Furin – Furin in Mus musculus

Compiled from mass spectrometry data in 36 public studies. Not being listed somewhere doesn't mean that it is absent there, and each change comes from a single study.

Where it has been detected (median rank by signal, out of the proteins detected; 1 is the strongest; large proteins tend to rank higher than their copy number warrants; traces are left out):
- tear fluid; #210 of 1300 (2 studies, 73 to 340)
- saliva; #650 of 2700 (1 study)
- urine; #1100 of 2000 (1 study)
- kidney tubules; #2100 of 6600 (1 study)
- mast cells; #2900 of 6600 (1 study)
- RAW264.7 cells; #2800 of 4900 (1 study)
- full-grown oocytes; #2700 of 4200 (1 study)
- natural killer cells; #2800 of 4600 (1 study)
- MIN6 cells; #4300 of 8300 (1 study)
- pancreatic cancer cells; #4100 of 7100 (1 study)
- kidney glomerulus; #4700 of 8800 (1 study)
- fibroblasts; #4600 of 7900 (1 study)
- γδT17 cells; #4100 of 6100 (1 study)
- embryonic fibroblasts; #4300 of 6700 (2 studies, 4100 to 4600)
- stomach; #4700 of 7700 (3 studies, 2900 to 5700)
- CD8+ T cells; #4400 of 6800 (1 study)
- hepatoma cells; #5400 of 8600 (1 study)
- hepatocytes; #5300 of 7700 (2 studies, 5300 to 5400)
- lung; #6500 of 9700 (1 study)

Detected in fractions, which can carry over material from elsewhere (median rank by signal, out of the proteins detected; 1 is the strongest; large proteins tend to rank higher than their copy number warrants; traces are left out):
- 8661 pancreatic cancer cells, culture medium; #500 of 2600 (1 study)

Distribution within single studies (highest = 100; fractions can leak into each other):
- fractions of 4T1 cells: motile vesicles 100, 2800 g pellet 25, large extracellular vesicles 12, blebbisomes 11, down to small extracellular vesicles 7

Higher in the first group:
- CD8+ T cells from wild-type mice; CD3/CD28 stimulation for 48 h vs not stimulated, Foxk1 knockout: quantified only in KO 48 h (n=4)
- in vitro activated cytotoxic T lymphocytes from mouse, maintained in IL-2; 4.5 h anti-CD3 restimulation vs IL-2 only, wild type: 23x (n=4)
- in vitro activated cytotoxic T lymphocytes from mouse, maintained in IL-2; 4.5 h anti-CD3 restimulation vs IL-2 only, Usp30 knockout: 88x (n=4)
- mouse cytotoxic T lymphocytes (CD8+ effector T cells) expanded in culture; anti-CD3 restimulation (4.5 h) vs IL-2 maintained unstimulated, both untreated: 3.7x (n=4)
- liver of mice; CDAHFD vs regular chow: 1.5x (n=6)
- cultured primary mouse mast cells; IL-4 vs untreated: 1.7x (n=4)
- cultured primary mouse mast cells; IgE and IL-4 vs untreated: 1.9x (n=4)
- cultured primary mouse mast cells; IL-4 and IL-33 vs untreated: 2.1x (n=4)
- cultured primary mouse mast cells; IgE, IL-4 and IL-33 vs untreated: 2.2x (n=4)
- MutuDC dendritic cell line from mouse; CpG vs mock: quantified only in CpG (n=3)
- MutuDC dendritic cell line from mouse; bafilomycin A1 vs mock: quantified only in BafA1 (n=3)
- oocytes isolated from mouse ovaries; postnatal day 15 vs day 10: quantified only in P15 (n=6)
- pancreas of mice; cerulein-induced acute pancreatitis vs sham: 4x (n=6)
- mouse RAW264.7 macrophage cell line; IFN-γ and LPS (24 h) vs untreated: 3.5x (n=3, technical repeats)
- tear fluid of C57BL/6 mice; female vs male, in young mice: 2.4x (n=9)
- tear fluid of C57BL/6 mice; female vs male, in aged mice: 4x (n=9)
- in vitro polarised CD4+ T cells from spleen and lymph nodes of mice; pathogenic Th2 (TSLP + anti-GITR) vs classical Th2 polarisation, in HDAC1 knockout cells: 2.3x (n=4)
- in vitro-expanded IL-17-producing γδ T cells from mouse lymph nodes; IL-1β and IL-23 (psoriatic) vs IL-7 alone (homeostatic): 2.3x (n=12)

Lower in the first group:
- secreted proteins in concentrated culture supernatant of mouse 9091 pancreatic cancer cells; trametinib plus nintedanib (3 days) vs untreated: 12x (n=3)
- secreted proteins in concentrated culture supernatant of mouse 9091 pancreatic cancer cells; trametinib plus nintedanib (7 days) vs untreated: 10x (n=3)
- in vitro activated cytotoxic T lymphocytes from mouse, maintained in IL-2; Usp30 knockout vs wild type, IL-2 maintained: 7.8x (n=4)
- in vitro activated cytotoxic T lymphocytes from mouse, maintained in IL-2; Usp30 knockout vs wild type, both restimulated with anti-CD3 for 4.5 h: 2x (n=4)
- in vitro activated cytotoxic T lymphocytes from mouse, maintained in IL-2; cycloheximide vs none, during 4.5 h anti-CD3 restimulation, wild type: 110x (n=4)
- in vitro activated cytotoxic T lymphocytes from mouse, maintained in IL-2; cycloheximide vs none, during 4.5 h anti-CD3 restimulation, Usp30 knockout: 74x (n=4)
- mouse cytotoxic T lymphocytes (CD8+ effector T cells) expanded in culture; doxycycline (4.5 h) vs untreated, both restimulated with anti-CD3: 2.4x (n=4)
- mouse embryonic fibroblasts and early iPSC colonies during reprogramming with Yamanaka factors; day 3 vs day 0 of reprogramming, wild-type: 3.7x (n=3)
- mouse embryonic fibroblasts and early iPSC colonies during reprogramming with Yamanaka factors; day 3 vs day 0 of reprogramming, CYLD-deficient: 3.4x (n=3)
- medium conditioned for 24 h by gonadal white adipose tissue adipocytes from high-fat-diet-fed mice; medium from Atg7 knockout adipocytes vs medium from wild type adipocytes, both on high-fat diet: 2.6x (n=4)
- immortalized adult-derived mouse microglial (IMG) cells; LPS (24 h) vs untreated, in wild type cells: 1.8x (n=3)
- immortalized adult-derived mouse microglial (IMG) cells; LPS (24 h) vs untreated, in Kdm5b knockout cells: 2.4x (n=3)
- Lin-negative leukemia stem cells sorted from spleens of leukemic mice; Slc6a6 (TauT) knockout vs wild type: 1.9x (n=5)
- oocyte-like cells (mini-oocytes) induced in culture from mouse embryonic stem cells vs fully grown oocytes collected from ovaries of mice; 4F mini-oocytes (day 21) vs in vivo fully grown oocytes: 2.9x (n=3)
- oocyte-like cells (mini-oocytes) induced in culture from mouse embryonic stem cells vs fully grown oocytes collected from ovaries of mice; 8F mini-oocytes (day 21) vs in vivo fully grown oocytes: 3.6x (n=3)

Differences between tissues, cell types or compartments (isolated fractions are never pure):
- extracellular vesicles from mouse 4T1 breast cancer cells; MoVes vs small EVs: 14x higher (n=3)
- extracellular vesicles from mouse 4T1 breast cancer cells; MoVes vs large EVs: 7.5x higher (n=3)